Arabidopsis thaliana At5g22120 – Uncharacterized protein At5g22120

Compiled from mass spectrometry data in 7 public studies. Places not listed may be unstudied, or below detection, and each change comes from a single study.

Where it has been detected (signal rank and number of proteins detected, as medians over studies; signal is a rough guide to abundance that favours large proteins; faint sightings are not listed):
• whole plant; no. 3400 of 8500 (2 studies, 2200 to 4500)
• cultured cells; no. 2300 of 3500 (1 study)
• seedling; no. 3200 of 5800 (3 studies, 3000 to 4500)
• cell suspension culture; no. 3200 of 4800 (1 study)

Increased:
• Arabidopsis thaliana plants | carbon starvation vs control with carbon, in atg5 knockout | 2.3× (n=4)

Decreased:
• Arabidopsis thaliana Col-0 plants | carbon starvation vs control with carbon | 2.7× (n=4)
• Arabidopsis thaliana plants | carbon starvation vs control with carbon, in atg7 knockout | 3.1× (n=4)